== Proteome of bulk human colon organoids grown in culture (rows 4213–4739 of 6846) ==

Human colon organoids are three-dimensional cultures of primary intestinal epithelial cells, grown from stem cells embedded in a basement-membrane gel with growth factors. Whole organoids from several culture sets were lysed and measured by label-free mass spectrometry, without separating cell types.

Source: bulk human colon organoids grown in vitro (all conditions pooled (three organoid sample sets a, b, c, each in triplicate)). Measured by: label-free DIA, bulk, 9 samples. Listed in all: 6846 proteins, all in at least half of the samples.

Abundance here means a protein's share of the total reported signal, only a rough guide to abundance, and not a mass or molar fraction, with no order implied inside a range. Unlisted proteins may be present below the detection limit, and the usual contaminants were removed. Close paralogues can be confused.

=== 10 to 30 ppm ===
• ATP-dependent translocase ABCB1 (ABCB1)
• Angiogenin (ANG)
• Serine/threonine-protein phosphatase 6 regulatory ankyrin repeat subunit B (ANKRD44)
• Biliverdin reductase A (BLVRA)
• BCL2/adenovirus E1B 19 kDa protein-interacting protein 3 (BNIP3)
• E3 ubiquitin-protein ligase Hakai (CBLL1)
• CCAAT/enhancer-binding protein zeta (CEBPZ)
• Centromere protein C (CENPC)
• Centrosomal protein of 131 kDa (CEP131)
• Coiled-coil-helix-coiled-coil-helix domain-containing protein 7 (CHCHD7)
• CKLF-like MARVEL transmembrane domain-containing protein 4 (CMTM4)
• Carnitine O-palmitoyltransferase 1, liver isoform (CPT1A)
• Cullin-2 (CUL2)
• ATP-dependent RNA helicase DDX24 (DDX24)
• DENN domain-containing protein 2D (DENND2D)
• Deoxynucleotidyltransferase terminal-interacting protein 1 (DNTTIP1)
• Segment polarity protein dishevelled homolog DVL-3 (DVL3)
• Echinoderm microtubule-associated protein-like 1 (EML1)
• IgG receptor FcRn large subunit p51 (FCGRT)
• General transcription factor 3C polypeptide 3 (GTF3C3)
• Protein HGH1 homolog (HGH1)
• Importin subunit alpha-7 (KPNA6)
• Serine beta-lactamase-like protein LACTB, mitochondrial (LACTB)
• Left-right determination factor 1 (LEFTY1)
• Leukocyte receptor cluster member 8 (LENG8)
• Protein LRATD1 (LRATD1)
• MORF4 family-associated protein 1 (MRFAP1)
• Methylthioribose-1-phosphate isomerase (MRI1)
• NADH dehydrogenase [ubiquinone] 1 beta subcomplex subunit 5, mitochondrial (NDUFB5)
• Na(+)/H(+) exchange regulatory cofactor NHE-RF4 (NHERF4)
• NADPH oxidase organizer 1 (NOXO1)
• Propionyl-CoA carboxylase beta chain, mitochondrial (PCCB)
• mRNA (2'-O-methyladenosine-N(6)-)-methyltransferase (PCIF1)
• ProSAAS (PCSK1N)
• Phosphatidylcholine transfer protein (PCTP)
• Liprin-beta-1 (PPFIBP1)
• Lysosomal Pro-X carboxypeptidase (PRCP)
• Serine hydrolase RBBP9 (RBBP9)
• Protein RER1 (RER1)
• Ribosomal oxygenase 1 (RIOX1)
• Replication termination factor 2 (RTF2)
• Selenocysteine insertion sequence-binding protein 2-like (SECISBP2L)
• Excitatory amino acid transporter 3 (SLC1A1)
• Signal peptidase complex subunit 1 (SPCS1)
• TBC1 domain family member 4 (TBC1D4)
• Ubiquitin-associated domain-containing protein 2 (UBAC2)
• Vacuolar protein sorting-associated protein 26B (VPS26B)
• Xylulose kinase (XYLB)
• E3 ubiquitin-protein ligase ZNF598 (ZNF598)
• Zinc finger protein 768 (ZNF768)
• Zinc finger protein 787 (ZNF787)
• Protein zwilch homolog (ZWILCH)

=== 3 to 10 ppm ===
• APOBEC1 complementation factor (A1CF)
• Protein AATF (AATF)
• 4-aminobutyrate aminotransferase, mitochondrial (ABAT)
• ATP-binding cassette sub-family A member 9 (ABCA9)
• ATP-binding cassette sub-family C member 3 (ABCC3)
• Acyl-CoA dehydrogenase family member 11 (ACAD11)
• Short/branched chain specific acyl-CoA dehydrogenase, mitochondrial (ACADSB)
• Arf-GAP with coiled-coil, ANK repeat and PH domain-containing protein 2 (ACAP2)
• Beta-centractin (ACTR1B)
• Disintegrin and metalloproteinase domain-containing protein 15 (ADAM15)
• ATPase family gene 2 protein homolog A (AFG2A)
• Arf-GAP domain and FG repeat-containing protein 2 (AGFG2)
• Aryl hydrocarbon receptor (AHR)
• A-kinase anchor protein 12 (AKAP12)
• Chitobiosyldiphosphodolichol beta-mannosyltransferase (ALG1)
• Alpha-1,3/1,6-mannosyltransferase ALG2 (ALG2)
• Alkaline phosphatase, placental type (ALPP)
• Ankyrin repeat and LEM domain-containing protein 2 (ANKLE2)
• Ankyrin repeat domain-containing protein 17 (ANKRD17)
• Ankyrin repeat domain-containing protein 54 (ANKRD54)
• Anoctamin-1 (ANO1)
• Anthrax toxin receptor 1 (ANTXR1)
• Rho GTPase-activating protein 26 (ARHGAP26)
• Rho GTPase-activating protein 8 (ARHGAP8)
• AT-rich interactive domain-containing protein 1B (ARID1B)
• AT-rich interactive domain-containing protein 2 (ARID2)
• Armadillo-like helical domain-containing protein 3 (ARMH3)
• Ankyrin repeat and SOCS box protein 9 (ASB9)
• Arginyl-tRNA--protein transferase 1 (ATE1)
• Sarcoplasmic/endoplasmic reticulum calcium ATPase 3 (ATP2A3)
• Plasma membrane calcium-transporting ATPase 1 (ATP2B1)
• Ataxin-3 (ATXN3)
• Beta-1,4-glucuronyltransferase 1 (B4GAT1)
• BAG family molecular chaperone regulator 4 (BAG4)
• BAG family molecular chaperone regulator 5 (BAG5)
• Breakpoint cluster region protein (BCR)
• Beclin-1 (BECN1)
• Vesicle transport protein SEC20 (BNIP1)
• Ribosome biogenesis protein BOP1 (BOP1)
• BLOC-1-related complex subunit 5 (BORCS5)
• Nucleosome-remodeling factor subunit BPTF (BPTF)
• Bromodomain-containing protein 7 (BRD7)
• Bromodomain-containing protein 8 (BRD8)
• Butyrophilin subfamily 2 member A1 (BTN2A1)
• Complement C1r subcomponent-like protein (C1RL)
• Voltage-dependent calcium channel subunit alpha-2/delta-4 (CACNA2D4)
• Calpain-15 (CAPN15)
• Calpain-6 (CAPN6)
• Calpain-9 (CAPN9)
• Caspase-5 (CASP5)
• E3 ubiquitin-protein ligase CBL-B (CBLB)
• Coiled-coil domain-containing protein 117 (CCDC117)
• Coiled-coil domain-containing protein 22 (CCDC22)
• CD151 antigen (CD151)
• CD276 antigen (CD276)
• Pre-mRNA-processing factor 17 (CDC40)
• Serine/threonine-protein kinase MRCK gamma (CDC42BPG)
• Phosphatidate cytidylyltransferase 1 (CDS1)
• Phosphatidate cytidylyltransferase 2 (CDS2)
• Ceramide transfer protein (CERT1)
• Chromodomain-helicase-DNA-binding protein 1-like (CHD1L)
• Chromodomain-helicase-DNA-binding protein 2 (CHD2)
• Charged multivesicular body protein 7 (CHMP7)
• Cytosolic iron-sulfur assembly component 3 (CIAO3)
• Protein capicua homolog (CIC)
• Cyclin-dependent kinases regulatory subunit 2 (CKS2)
• CLIP-associating protein 1 (CLASP1)
• CLIP-associating protein 2 (CLASP2)
• Mitochondrial disaggregase (CLPB)
• Citramalyl-CoA lyase, mitochondrial (CLYBL)
• CCR4-NOT transcription complex subunit 10 (CNOT10)
• CCR4-NOT transcription complex subunit 6-like (CNOT6L)
• Centlein (CNTLN)
• Conserved oligomeric Golgi complex subunit 5 (COG5)
• Collagen alpha-2(VI) chain (COL6A2)
• Ubiquinone biosynthesis O-methyltransferase, mitochondrial (COQ3)
• Carboxypeptidase E (CPE)
• Carboxypeptidase M (CPM)
• Cleavage and polyadenylation specificity factor subunit 2 (CPSF2)
• Cartilage-associated protein (CRTAP)
• Cleavage stimulation factor subunit 1 (CSTF1)
• RNA polymerase II subunit A C-terminal domain phosphatase (CTDP1)
• Beta-catenin-like protein 1 (CTNNBL1)
• RNA polymerase-associated protein CTR9 homolog (CTR9)
• CWF19-like protein 1 (CWF19L1)
• CWF19-like protein 2 (CWF19L2)
• Cytohesin-1 (CYTH1)
• Dolichyl-diphosphooligosaccharide--protein glycosyltransferase subunit DAD1 (DAD1)
• Diacylglycerol lipase-beta (DAGLB)
• DNA damage-binding protein 2 (DDB2)
• ATP-dependent RNA helicase DDX19B (DDX19B)
• ATP-dependent RNA helicase DDX39A (DDX39A)
• Probable ATP-dependent RNA helicase DDX47 (DDX47)
• ATP-dependent RNA helicase DDX50 (DDX50)
• Probable ATP-dependent RNA helicase DDX52 (DDX52)
• Peroxisomal 2,4-dienoyl-CoA reductase [(3E)-enoyl-CoA-producing] (DECR2)
• DENN domain-containing protein 1B (DENND1B)
• Decreased expression in renal and prostate cancer protein (DERPC)
• DIS3-like exonuclease 2 (DIS3L2)
• Dystrophin (DMD)
• DnaJ homolog subfamily B member 9 (DNAJB9)
• DnaJ homolog subfamily C member 1 (DNAJC1)
• Dynamin-binding protein (DNMBP)
• DNA (cytosine-5)-methyltransferase 1 (DNMT1)
• Dedicator of cytokinesis protein 2 (DOCK2)
• Dedicator of cytokinesis protein 5 (DOCK5)
• Dipeptidase 1 (DPEP1)
• Zinc finger protein DPF3 (DPF3)
• Diphthine methyl ester synthase (DPH5)
• Dihydropyrimidinase-related protein 3 (DPYSL3)
• Dr1-associated corepressor (DRAP1)
• Developmentally-regulated GTP-binding protein 2 (DRG2)
• D-aminoacyl-tRNA deacylase 1 (DTD1)
• Dual specificity protein phosphatase 12 (DUSP12)
• Receptor-binding cancer antigen expressed on SiSo cells (EBAG9)
• Enoyl-CoA hydratase domain-containing protein 2, mitochondrial (ECHDC2)
• Eukaryotic translation initiation factor 4 gamma 3 (EIF4G3)
• Zinc phosphodiesterase ELAC protein 2 (ELAC2)
• Elongin-A (ELOA)
• Elongator complex protein 3 (ELP3)
• ER membrane protein complex subunit 4 (EMC4)
• Endoplasmic reticulum membrane protein complex subunit 7 (EMC7)
• Echinoderm microtubule-associated protein-like 3 (EML3)
• Ectonucleoside triphosphate diphosphohydrolase 2 (ENTPD2)
• Ephrin type-A receptor 2 (EPHA2)
• Epsin-3 (EPN3)
• Exosome complex component CSL4 (EXOSC1)
• Exosome complex component 10 (EXOSC10)
• Exosome complex component RRP40 (EXOSC3)
• Exosome complex component MTR3 (EXOSC6)
• Exophilin-5 (EXPH5)
• Fatty acid 2-hydroxylase (FA2H)
• Serine protease FAM111B (FAM111B)
• Protein FAM118B (FAM118B)
• Soluble lamin-associated protein of 75 kDa (FAM169A)
• Protein FAM171A1 (FAM171A1)
• Protein FAM83E (FAM83E)
• Protein FAM98C (FAM98C)
• L-fucose kinase (FCSK)
• FHF complex subunit HOOK-interacting protein 1A (FHIP1A)
• FHF complex subunit HOOK interacting protein 2A (FHIP2A)
• Filamin A-interacting protein 1-like (FILIP1L)
• Peptidyl-prolyl cis-trans isomerase FKBP5 (FKBP5)
• Choline/ethanolamine transporter FLVCR1 (FLVCR1)
• Fructosamine-3-kinase (FN3K)
• Fucose-1-phosphate guanylyltransferase (FPGT)
• Alpha-ketoglutarate-dependent dioxygenase FTO (FTO)
• Transcriptional repressor p66-beta (GATAD2B)
• Glutamine amidotransferase-like class 1 domain-containing protein 1 (GATD1)
• Intron Large complex component GCFC2 (GCFC2)
• GTP cyclohydrolase 1 feedback regulatory protein (GCHFR)
• Lysophospholipase D GDPD3 (GDPD3)
• Golgi to ER traffic protein 4 homolog (GET4)
• Glial fibrillary acidic protein (GFAP)
• ADP-ribosylation factor-binding protein GGA3 (GGA3)
• Glutathione hydrolase 7 (GGT7)
• Growth hormone-inducible transmembrane protein (GHITM)
• Glycerol kinase (GK)
• Glomulin (GLMN)
• Guanine nucleotide-binding protein G(i) subunit alpha-3 (GNAI3)
• Golgi phosphoprotein 3 (GOLPH3)
• Golgi SNAP receptor complex member 1 (GOSR1)
• G patch domain-containing protein 11 (GPATCH11)
• Vasculin-like protein 1 (GPBP1L1)
• Protein GPR15LG (GPR15LG)
• G-protein coupled receptor 39 (GPR39)
• Growth hormone-regulated TBC protein 1 (GRTP1)
• Glycogen synthase kinase-3 beta (GSK3B)
• Maleylacetoacetate isomerase (GSTZ1)
• General transcription factor IIE subunit 1 (GTF2E1)
• HBS1-like protein (HBS1L)
• E3 ubiquitin-protein ligase HECTD1 (HECTD1)
• Probable helicase with zinc finger domain (HELZ)
• Protein Hook homolog 3 (HOOK3)
• Heparan sulfate 2-O-sulfotransferase 1 (HS2ST1)
• Heat shock 70 kDa protein 1-like (HSPA1L)
• Huntingtin (HTT)
• Hyccin 2 (HYCC2)
• Alpha-L-iduronidase (IDUA)
• Interferon-induced protein with tetratricopeptide repeats 3 (IFIT3)
• Inosine-5'-monophosphate dehydrogenase 1 (IMPDH1)
• Inhibitor of growth protein 3 (ING3)
• Phosphatidylinositide phosphatase SAC2 (INPP5F)
• Insulin receptor (INSR)
• Integrator complex subunit 11 (INTS11)
• Integrator complex subunit 12 (INTS12)
• Interferon regulatory factor 2 (IRF2)
• Insulin receptor substrate 2 (IRS2)
• Inositol-trisphosphate 3-kinase C (ITPKC)
• Influenza virus NS1A-binding protein (IVNS1ABP)
• BTB/POZ domain-containing protein KCTD3 (KCTD3)
• Keratinocyte differentiation factor 1 (KDF1)
• Lysine-specific demethylase 2A (KDM2A)
• KH domain-containing, RNA-binding, signal transduction-associated protein 3 (KHDRBS3)
• Uncharacterized protein KIAA2013 (KIAA2013)
• KIF-binding protein (KIFBP)
• Krueppel-like factor 13 (KLF13)
• Importin subunit alpha-1 (KPNA2)
• KRR1 small subunit processome component homolog (KRR1)
• Tyrosine-protein kinase Lck (LCK)
• Lipid droplet-associated hydrolase (LDAH)
• Leukocyte receptor cluster member 1 (LENG1)
• Protein LIAT1 (LIAT1)
• LIM and calponin homology domains-containing protein 1 (LIMCH1)
• Endothelial lipase (LIPG)
• Lysophospholipid acyltransferase LPCAT4 (LPCAT4)
• Phosphatidate phosphatase LPIN1 (LPIN1)
• Leucine-rich repeat-containing protein 57 (LRRC57)
• Leucine-rich repeat-containing protein 7 (LRRC7)
• Large subunit GTPase 1 homolog (LSG1)
• Latent-transforming growth factor beta-binding protein 1 (LTBP1)
• ADP-ribose glycohydrolase MACROD1 (MACROD1)
• Mitotic spindle assembly checkpoint protein MAD2A (MAD2L1)
• Melanoma-associated antigen D2 (MAGED2)
• Mannosyl-oligosaccharide 1,2-alpha-mannosidase IA (MAN1A1)
• Alpha-mannosidase 2x (MAN2A2)
• Beta-mannosidase (MANBA)
• MANSC domain-containing protein 1 (MANSC1)
• Mitogen-activated protein kinase 6 (MAPK6)
• Mitogen-activated protein kinase 9 (MAPK9)
• MAP kinase-activated protein kinase 3 (MAPKAPK3)
• Induced myeloid leukemia cell differentiation protein Mcl-1 (MCL1)
• Midasin (MDN1)
• Mediator of RNA polymerase II transcription subunit 1 (MED1)
• Mediator of RNA polymerase II transcription subunit 19 (MED19)
• Mediator of RNA polymerase II transcription subunit 26 (MED26)
• Melanotransferrin (MELTF)
• tRNA (guanine-N(7)-)-methyltransferase (METTL1)
• Beta-1,4-mannosyl-glycoprotein 4-beta-N-acetylglucosaminyltransferase (MGAT3)
• Mid1-interacting protein 1 (MID1IP1)
• Mesoderm induction early response protein 3 (MIER3)
• Mitochondrial intermediate peptidase (MIPEP)
• Target of rapamycin complex subunit LST8 (MLST8)
• Matrix metalloproteinase-14 (MMP14)
• MMS19 nucleotide excision repair protein homolog (MMS19)
• Protein MON2 homolog (MON2)
• MORC family CW-type zinc finger protein 3 (MORC3)
• Maestro heat-like repeat-containing protein family member 1 (MROH1)
• Large ribosomal subunit protein uL15m (MRPL15)
• Large ribosomal subunit protein uL16m (MRPL16)
• Large ribosomal subunit protein uL22m (MRPL22)
• Large ribosomal subunit protein uL24m (MRPL24)
• Large ribosomal subunit protein bL28m (MRPL28)
• Large ribosomal subunit protein bL34m (MRPL34)
• Large ribosomal subunit protein mL37 (MRPL37)
• Large ribosomal subunit protein mL39 (MRPL39)
• Large ribosomal subunit protein mL45 (MRPL45)
• Small ribosomal subunit protein uS10m (MRPS10)
• Small ribosomal subunit protein uS15m (MRPS15)
• Myocardin-related transcription factor A (MRTFA)
• Myb/SANT-like DNA-binding domain-containing protein 2 (MSANTD2)
• DNA mismatch repair protein Msh6 (MSH6)
• Methylsterol monooxygenase 1 (MSMO1)
• Microtubule cross-linking factor 1 (MTCL1)
• Unconventional myosin-Vc (MYO5C)
• Myelin regulatory factor (MYRF)
• N-alpha-acetyltransferase 20 (NAA20)
• N-alpha-acetyltransferase 25, NatB auxiliary subunit (NAA25)
• N-alpha-acetyltransferase 35, NatC auxiliary subunit (NAA35)
• Putative nascent polypeptide-associated complex subunit alpha-like protein (NACA4P)
• Nucleus accumbens-associated protein 1 (NACC1)
• NAD kinase 2, mitochondrial (NADK2)
• N-acetylglucosamine-1-phosphodiester alpha-N-acetylglucosaminidase (NAGPA)
• Condensin complex subunit 1 (NCAPD2)
• BOS complex subunit NCLN (NCLN)
• Nuclear receptor coactivator 2 (NCOA2)
• Nuclear receptor coactivator 5 (NCOA5)
• Neuronal calcium sensor 1 (NCS1)
• Neurolysin, mitochondrial (NLN)
• Nucleoside diphosphate kinase 3 (NME3)
• NmrA-like family domain-containing protein 1 (NMRAL1)
• Glycylpeptide N-tetradecanoyltransferase 2 (NMT2)
• Nucleolar complex protein 2 homolog (NOC2L)
• Ribosome biogenesis protein NOP53 (NOP53)
• Nephronectin (NPNT)
• Oxidized purine nucleoside triphosphate hydrolase (NUDT1)
• Tudor-interacting repair regulator protein (NUDT16L1)
• Diphosphoinositol polyphosphate phosphohydrolase 1 (NUDT3)
• Nuclear pore membrane glycoprotein 210 (NUP210)
• Nucleoporin NUP35 (NUP35)
• Nuclear pore complex protein Nup88 (NUP88)
• 2'-5'-oligoadenylate synthase 1 (OAS1)
• Inositol polyphosphate 5-phosphatase OCRL (OCRL)
• 5-oxoprolinase (OPLAH)
• Origin recognition complex subunit 2 (ORC2)
• Oxysterol-binding protein-related protein 8 (OSBPL8)
• Oxysterol-binding protein-related protein 9 (OSBPL9)
• Deubiquitinase OTUD6B (OTUD6B)
• Proteasomal ATPase-associated factor 1 (PAAF1)
• Phosphofurin acidic cluster sorting protein 1 (PACS1)
• Serine/threonine-protein kinase PAK 4 (PAK4)
• Poly(A)-specific ribonuclease PARN (PARN)
• Protein polybromo-1 (PBRM1)
• Proprotein convertase subtilisin/kexin type 9 (PCSK9)
• Protein RRP5 homolog (PDCD11)
• [Pyruvate dehydrogenase [acetyl-transferring]]-phosphatase 1, mitochondrial (PDP1)
• [Pyruvate dehydrogenase [acetyl-transferring]]-phosphatase 2, mitochondrial (PDP2)
• 6-phosphofructo-2-kinase/fructose-2,6-bisphosphatase 4 (PFKFB4)
• Phosphoglucomutase-like protein 5 (PGM5)
• Polyhomeotic-like protein 2 (PHC2)
• Lysine-specific demethylase PHF2 (PHF2)
• Phosphorylase b kinase regulatory subunit beta (PHKB)
• Phosphoinositide 3-kinase adapter protein 1 (PIK3AP1)
• Phosphatidylinositol 4-phosphate 3-kinase C2 domain-containing subunit beta (PIK3C2B)
• PIN2/TERF1-interacting telomerase inhibitor 1 (PINX1)
• Plakophilin-1 (PKP1)
• 1-phosphatidylinositol 4,5-bisphosphate phosphodiesterase beta-4 (PLCB4)
• Phospholipase D1 (PLD1)
• Pleckstrin homology domain-containing family F member 2 (PLEKHF2)
• Pleckstrin homology domain-containing family S member 1 (PLEKHS1)
• Bifunctional polynucleotide phosphatase/kinase (PNKP)
• Patatin-like phospholipase domain-containing protein 6 (PNPLA6)
• DNA polymerase beta (POLB)
• DNA-directed RNA polymerases I, II, and III subunit RPABC1 (POLR2E)
• DNA-directed RNA polymerase III subunit RPC1 (POLR3A)
• DNA-directed RNA polymerase, mitochondrial (POLRMT)
• Nuclear envelope pore membrane protein POM 121C (POM121C)
• Serum paraoxonase/arylesterase 1 (PON1)
• Ribonucleases P/MRP protein subunit POP1 (POP1)
• Protein phosphatase 1 regulatory subunit 16A (PPP1R16A)
• Phostensin (PPP1R18)
• Serine/threonine-protein phosphatase 2A catalytic subunit beta isoform (PPP2CB)
• Serine/threonine-protein phosphatase 2A 65 kDa regulatory subunit A beta isoform (PPP2R1B)
• Palmitoyl-protein thioesterase 1 (PPT1)
• Protease-associated domain-containing protein 1 (PRADC1)
• PRKR-interacting protein 1 (PRKRIP1)
• Proline and serine-rich protein 2 (PROSER2)
• Pre-mRNA-processing factor 39 (PRPF39)
• Phosphoribosyl pyrophosphate synthase-associated protein 1 (PRPSAP1)
• Exopolyphosphatase PRUNE1 (PRUNE1)
• Protein prune homolog 2 (PRUNE2)
• Phosphatidylinositol 3,4,5-trisphosphate 3-phosphatase and dual-specificity protein phosphatase PTEN (PTEN)
• Pumilio homolog 2 (PUM2)
• Pyrroline-5-carboxylate reductase 2 (PYCR2)
• Pyrroline-5-carboxylate reductase 3 (PYCR3)
• Rab11 family-interacting protein 5 (RAB11FIP5)
• Rab-3A-interacting protein (RAB3IP)
• Ras-related protein Rab-4A (RAB4A)
• Retinoic acid-induced protein 1 (RAI1)
• RalA-binding protein 1 (RALBP1)
• Ras GTPase-activating protein 1 (RASA1)
• Retinoblastoma-binding protein 5 (RBBP5)
• E3 ubiquitin-protein ligase RBBP6 (RBBP6)
• Probable RNA-binding protein 19 (RBM19)
• REST corepressor 1 (RCOR1)
• Receptor expression-enhancing protein 6 (REEP6)
• RalBP1-associated Eps domain-containing protein 2 (REPS2)
• Reticulophagy regulator 2 (RETREG2)
• All-trans-retinol 13,14-reductase (RETSAT)
• Replication factor C subunit 4 (RFC4)
• Regulator of G-protein signaling 3 (RGS3)
• Mitochondrial Rho GTPase 1 (RHOT1)
• Ribonuclease H2 subunit A (RNASEH2A)
• E3 ubiquitin-protein ligase RNF14 (RNF14)
• E3 ubiquitin-protein ligase RNF149 (RNF149)
• E3 ubiquitin-protein ligase RING2 (RNF2)
• E3 ubiquitin-protein ligase RNF213 (RNF213)
• E3 ubiquitin-protein ligase RNF31 (RNF31)
• Large ribosomal subunit protein eL39 (RPL39/RPL39P5)
• RRP12-like protein (RRP12)
• Ribosomal RNA-processing protein 8 (RRP8)
• Lysine-specific demethylase 9 (RSBN1)
• RING1 and YY1-binding protein (RYBP)
• Protein S100-A9 (S100A9)
• Phosphatidylinositol-3-phosphatase SAC1 (SACM1L)
• Histone deacetylase complex subunit SAP130 (SAP130)
• Secernin-2 (SCRN2)
• SCY1-like protein 2 (SCYL2)
• Protein-associating with the carboxyl-terminal domain of ezrin (SCYL3)
• SEC14-like protein 2 (SEC14L2)
• Translocation protein SEC62 (SEC62)
• SH2 domain-containing protein 3A (SH2D3A)
• SH2 domain-containing protein 4A (SH2D4A)
• SH3 domain-binding protein 5-like (SH3BP5L)
• SID1 transmembrane family member 2 (SIDT2)
• Signal-induced proliferation-associated 1-like protein 1 (SIPA1L1)
• Sulfate transporter (SLC26A2)
• Solute carrier family 38 member 10 (SLC38A10)
• Zinc transporter ZIP5 (SLC39A5)
• Kanadaptin (SLC4A1AP)
• Anion exchange protein 2 (SLC4A2)
• Organic solute transporter subunit alpha (SLC51A)
• Mothers against decapentaplegic homolog 2 (SMAD2)
• SWI/SNF-related matrix-associated actin-dependent regulator of chromatin subfamily A member 4 (SMARCA4)
• SPARC-related modular calcium-binding protein 2 (SMOC2)
• U11/U12 small nuclear ribonucleoprotein 48 kDa protein (SNRNP48)
• Sorting nexin-17 (SNX17)
• Sorting nexin-7 (SNX7)
• Sorbin and SH3 domain-containing protein 1 (SORBS1)
• Transcription factor Sp1 (SP1)
• Serine palmitoyltransferase 2 (SPTLC2)
• S1 RNA-binding domain-containing protein 1 (SRBD1)
• SRSF protein kinase 1 (SRPK1)
• Protein phosphatase Slingshot homolog 2 (SSH2)
• Beta-galactoside alpha-2,6-sialyltransferase 1 (ST6GAL1)
• Striatin-interacting protein 1 (STRIP1)
• Syntaxin-6 (STX6)
• Syntaxin-binding protein 3 (STXBP3)
• SURP and G-patch domain-containing protein 2 (SUGP2)
• Extracellular sulfatase Sulf-2 (SULF2)
• SUN domain-containing protein 2 (SUN2)
• Symplekin (SYMPK)
• Synaptojanin-1 (SYNJ1)
• TBC1 domain family member 10B (TBC1D10B)
• Transducin beta-like protein 2 (TBL2)
• Tandem C2 domains nuclear protein (TC2N)
• Alpha-globin transcription factor CP2 (TFCP2)
• THO complex subunit 5 (THOC5)
• tRNA (guanine(6)-N(2))-methyltransferase THUMP3 (THUMPD3)
• TIR domain-containing adapter molecule 2 (TICAM2)
• Mitochondrial import inner membrane translocase subunit Tim21 (TIMM21)
• Mitochondrial import inner membrane translocase subunit Tim29 (TIMM29)
• Transducin-like enhancer protein 3 (TLE3)
• TLE family member 5 (TLE5)
• Bax inhibitor 1 (TMBIM6)
• Transmembrane emp24 domain-containing protein 1 (TMED1)
• Protein TMED8 (TMED8)
• Transmembrane protein 102 (TMEM102)
• Transmembrane protein 184A (TMEM184A)
• Transmembrane protein 51 (TMEM51)
• Transmembrane protein 59 (TMEM59)
• Protein O-mannosyl-transferase TMTC3 (TMTC3)
• Thioredoxin-related transmembrane protein 2 (TMX2)
• Trafficking protein particle complex subunit 5 (TRAPPC5)
• E3 ubiquitin-protein ligase TRIM36 (TRIM36)
• E3 ubiquitin-protein ligase TRIM56 (TRIM56)
• tRNA (adenine(58)-N(1))-methyltransferase non-catalytic subunit TRM6 (TRMT6)
• Transient receptor potential cation channel subfamily M member 4 (TRPM4)
• Elongation factor Ts, mitochondrial (TSFM)
• Tetratricopeptide repeat protein 19, mitochondrial (TTC19)
• Tetratricopeptide repeat protein 22 (TTC22)
• Tetratricopeptide repeat protein 39B (TTC39B)
• Tetratricopeptide repeat protein 4 (TTC4)
• Tetratricopeptide repeat protein 9C (TTC9C)
• Tubulin alpha chain-like 3 (TUBAL3)
• Tubulin beta-3 chain (TUBB3)
• Thioredoxin-like protein 4A (TXNL4A)
• UDP-N-acetylhexosamine pyrophosphorylase-like protein 1 (UAP1L1)
• Ubiquitin-conjugating enzyme E2 C (UBE2C)
• Ubiquitin-conjugating enzyme E2 E3 (UBE2E3)
• NEDD8-conjugating enzyme UBE2F (UBE2F)
• Ubiquitin-protein ligase E3C (UBE3C)
• Ubiquitin conjugation factor E4 A (UBE4A)
• Ubiquitin conjugation factor E4 B (UBE4B)
• UBX domain-containing protein 4 (UBXN4)
• Ubiquitin-conjugating enzyme E2 variant 3 (UEVLD)
• Uridine phosphorylase 1 (UPP1)
• Ubiquinol-cytochrome-c reductase complex assembly factor 3 (UQCC3)
• Ubiquitin carboxyl-terminal hydrolase 24 (USP24)
• Ubiquitin carboxyl-terminal hydrolase 53 (USP53)
• Utrophin (UTRN)
• Deubiquitinating protein VCPIP1 (VCPIP1)
• Transcription cofactor vestigial-like protein 4 (VGLL4)
• Spermatogenesis-defective protein 39 homolog (VIPAS39)
• Vimentin-type intermediate filament-associated coiled-coil protein (VMAC)
• Vacuolar protein sorting-associated protein 16 homolog (VPS16)
• Vacuolar protein sorting-associated protein 33A (VPS33A)
• Vacuolar protein sorting-associated protein 53 homolog (VPS53)
• Vesicle transport through interaction with t-SNAREs homolog 1A (VTI1A)
• Tryptophan--tRNA ligase, mitochondrial (WARS2)
• WD repeat-containing protein 11 (WDR11)
• WD repeat-containing protein 13 (WDR13)
• WD repeat-containing protein 43 (WDR43)
• WD repeat domain-containing protein 83 (WDR83)
• Xanthine dehydrogenase/oxidase (XDH)
• Splicing factor YJU2 (YJU2)
• YTH domain-containing family protein 1 (YTHDF1)
• Zinc finger CCCH domain-containing protein 6 (ZC3H6)
• Zinc finger CCCH domain-containing protein 7B (ZC3H7B)
• mRNA decay activator protein ZFP36L2 (ZFP36L2)
• Zinc finger MYM-type protein 2 (ZMYM2)
• MYND-type zinc finger-containing chromatin reader ZMYND8 (ZMYND8)
• Zinc finger protein 609 (ZNF609)
• Cytoplasmic 60S subunit biogenesis factor ZNF622 (ZNF622)
• Zinc-regulated GTPase metalloprotein activator 1B (ZNG1B)